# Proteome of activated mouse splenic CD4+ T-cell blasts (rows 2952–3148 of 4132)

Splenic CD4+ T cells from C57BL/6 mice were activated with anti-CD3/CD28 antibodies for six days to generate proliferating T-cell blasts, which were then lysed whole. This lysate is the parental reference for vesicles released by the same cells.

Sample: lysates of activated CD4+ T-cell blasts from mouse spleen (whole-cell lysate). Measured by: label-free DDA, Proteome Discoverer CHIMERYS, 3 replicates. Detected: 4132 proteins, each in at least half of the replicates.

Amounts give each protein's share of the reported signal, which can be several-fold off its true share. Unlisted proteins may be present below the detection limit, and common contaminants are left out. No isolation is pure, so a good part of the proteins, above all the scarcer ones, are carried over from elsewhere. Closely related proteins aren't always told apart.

2952. Zbtb1 [9.6 ppm]
2953. Irf3 [9.6 ppm]
2954. Map3k5 [9.6 ppm]
2955. Myo5a [9.5 ppm]
2956. Gnpnat1 [9.5 ppm]
2957. Tmem259 [9.5 ppm]
2958. Srp9 [9.5 ppm]
2959. Stap1 [9.5 ppm]
2960. Ccny [9.5 ppm]
2961. Ptpra [9.5 ppm]
2962. Vps35l [9.5 ppm]
2963. Tbc1d2b [9.5 ppm]
2964. LRWD1 [9.5 ppm]
2965. Paxbp1 [9.5 ppm]
2966. Stx5 [9.5 ppm]
2967. Trappc10 [9.5 ppm]
2968. Hdac7 [9.5 ppm]
2969. Riok2 [9.4 ppm]
2970. Tmem160 [9.4 ppm]
2971. Plpbp [9.4 ppm]
2972. Stxbp3 [9.4 ppm]
2973. Pkn2 [9.4 ppm]
2974. Desi1 [9.4 ppm, seen in 2 of 3]
2975. Neil3 [9.4 ppm]
2976. Med17 [9.4 ppm]
2977. Stx6 [9.4 ppm]
2978. Il2rb [9.4 ppm]
2979. Msto1 [9.4 ppm]
2980. Parp2 [9.4 ppm]
2981. Chmp2a [9.4 ppm]
2982. Gtf3c1 [9.4 ppm]
2983. Vamp8 [9.3 ppm, seen in 2 of 3]
2984. Slc25a22 [9.3 ppm]
2985. Mpc2 [9.3 ppm]
2986. Mien1 [9.3 ppm]
2987. Tcf20 [9.3 ppm]
2988. Dhx29 [9.3 ppm]
2989. Lrrc45 [9.3 ppm]
2990. Tmem214 [9.3 ppm]
2991. Ccr5 [9.3 ppm]
2992. Klc1 [9.3 ppm]
2993. Clp1 [9.3 ppm]
2994. Ano6 [9.2 ppm]
2995. Mrpl10 [9.2 ppm]
2996. Tnfsf4 [9.2 ppm]
2997. Psd4 [9.2 ppm]
2998. Clpp [9.2 ppm]
2999. Sf3b5 [9.2 ppm]
3000. Dmap1 [9.2 ppm]
3001. Gale [9.2 ppm]
3002. Cuta [9.2 ppm]
3003. Pdap1 [9.2 ppm]
3004. Nhlrc3 [9.2 ppm]
3005. Itgb5 [9.1 ppm]
3006. Chek1 [9.1 ppm]
3007. Crot [9.1 ppm]
3008. Cdc16 [9.1 ppm]
3009. Irf2bp2 [9.1 ppm]
3010. Gmeb2 [9.1 ppm]
3011. Polrmt [9.1 ppm]
3012. Dera [9.1 ppm]
3013. Lpxn [9 ppm]
3014. Trim25 [9 ppm]
3015. Mob4 [9 ppm]
3016. Bcas2 [9 ppm]
3017. Ntmt1 [9 ppm]
3018. Phax [9 ppm]
3019. Tango2 [9 ppm]
3020. Txn2 [9 ppm]
3021. Ehd3 [9 ppm]
3022. Itsn2 [9 ppm]
3023. Srsf4 [9 ppm]
3024. Chuk [8.9 ppm]
3025. Ppp1r10 [8.9 ppm]
3026. Sec23a [8.9 ppm]
3027. Dhodh [8.9 ppm]
3028. Usp48 [8.9 ppm]
3029. Hmgn5 [8.9 ppm]
3030. Wdr44 [8.9 ppm, seen in 2 of 3]
3031. Mtnd5 [8.9 ppm]
3032. Vps37c [8.9 ppm]
3033. Ddx51 [8.9 ppm]
3034. Dennd2c [8.9 ppm]
3035. Paip1 [8.9 ppm]
3036. Ndufa12 [8.9 ppm, seen in 2 of 3]
3037. Cst7 [8.9 ppm]
3038. Acy1 [8.8 ppm]
3039. Arl6ip6 [8.8 ppm]
3040. Rcn1 [8.8 ppm]
3041. Colgalt1 [8.8 ppm]
3042. Sik3 [8.8 ppm]
3043. Ldah [8.8 ppm, seen in 2 of 3]
3044. Polr1d [8.8 ppm]
3045. Nucks1 [8.8 ppm]
3046. Rcc1l [8.8 ppm]
3047. Ttc7a [8.7 ppm]
3048. Gba1 [8.7 ppm]
3049. Ttf2 [8.7 ppm]
3050. Hsdl2 [8.7 ppm]
3051. Gzma [8.7 ppm]
3052. Nipbl [8.7 ppm]
3053. Ifih1 [8.7 ppm]
3054. Eea1 [8.7 ppm]
3055. Zswim8 [8.7 ppm, seen in 2 of 3]
3056. Ifng [8.7 ppm]
3057. Becn1 [8.7 ppm, seen in 2 of 3]
3058. Vcl [8.7 ppm]
3059. Pgrmc1 [8.7 ppm]
3060. Nol8 [8.6 ppm]
3061. Apoo [8.6 ppm]
3062. Swi5 [8.6 ppm]
3063. Kansl1 [8.5 ppm]
3064. Vta1 [8.5 ppm]
3065. Mrps10 [8.5 ppm]
3066. Bles03 [8.5 ppm]
3067. Lin7c [8.5 ppm]
3068. Uqcrh [8.5 ppm]
3069. Thada [8.5 ppm]
3070. Shc1 [8.5 ppm]
3071. Ube2q1 [8.5 ppm]
3072. Ints14 [8.5 ppm]
3073. Taf6 [8.4 ppm]
3074. Ptp4a2 [8.4 ppm]
3075. Gclc [8.4 ppm]
3076. Txndc12 [8.4 ppm]
3077. Tmem219 [8.4 ppm]
3078. Mrpl20 [8.4 ppm]
3079. Q6PIU9 Uncharacterized protein FLJ45252 homolog [8.4 ppm]
3080. Ggct [8.4 ppm]
3081. Sirt2 [8.4 ppm]
3082. Tnfrsf4 [8.3 ppm]
3083. Pole3 [8.3 ppm]
3084. Trir [8.3 ppm]
3085. Prc1 [8.3 ppm]
3086. Stau1 [8.3 ppm]
3087. Myef2 [8.3 ppm]
3088. Ube2z [8.3 ppm]
3089. Plod3 [8.2 ppm]
3090. Osbpl5 [8.2 ppm]
3091. Orc1 [8.2 ppm]
3092. Alg8 [8.2 ppm]
3093. Ppif [8.2 ppm]
3094. Snx17 [8.2 ppm]
3095. Rab19 [8.2 ppm]
3096. Ccr4 [8.2 ppm]
3097. Dpy30 [8.2 ppm]
3098. Vps4a [8.1 ppm]
3099. Ppig [8.1 ppm]
3100. Mrpl3 [8.1 ppm]
3101. Taok2 [8.1 ppm]
3102. Gtf2e1 [8.1 ppm]
3103. Ttc14 [8.1 ppm]
3104. Tubgcp2 [8.1 ppm]
3105. Rpap3 [8.1 ppm]
3106. Ppt1 [8.1 ppm]
3107. Lgals9 [8 ppm]
3108. Micos13 [8 ppm]
3109. Chmp1a [8 ppm]
3110. Mrps2 [8 ppm]
3111. Entpd5 [8 ppm]
3112. Ubxn7 [8 ppm]
3113. Gtf3c4 [8 ppm]
3114. Cpm [8 ppm]
3115. Stag1 [7.9 ppm]
3116. Slco3a1 [7.9 ppm, seen in 2 of 3]
3117. Rabggta [7.9 ppm]
3118. Pdhx [7.9 ppm]
3119. Zranb2 [7.9 ppm]
3120. Thoc3 [7.9 ppm]
3121. Fam111a [7.8 ppm]
3122. Fig4 [7.8 ppm]
3123. Hsdl1 [7.8 ppm]
3124. Panx1 [7.8 ppm]
3125. Cmtm6 [7.8 ppm]
3126. Vkorc1l1 [7.8 ppm]
3127. Il2 [7.8 ppm]
3128. Trappc1 [7.8 ppm]
3129. Nfkbid [7.8 ppm]
3130. Nsun5 [7.8 ppm]
3131. Ube2h [7.8 ppm, seen in 2 of 3]
3132. Casp1 [7.8 ppm]
3133. Ermp1 [7.7 ppm]
3134. Ndufb3 [7.7 ppm, seen in 2 of 3]
3135. Slc9a1 [7.7 ppm]
3136. Ephb2 [7.7 ppm]
3137. Slc43a3 [7.7 ppm]
3138. Ldlr [7.7 ppm]
3139. Mrpl49 [7.7 ppm]
3140. Capn5 [7.6 ppm]
3141. Mrpl13 [7.6 ppm]
3142. Elf1 [7.6 ppm]
3143. Card11 [7.6 ppm]
3144. Zmiz2 [7.5 ppm, seen in 2 of 3]
3145. Ptpn22 [7.5 ppm]
3146. Dhx33 [7.5 ppm]
3147. Ldb1 [7.5 ppm]
3148. Ftl1 [7.5 ppm]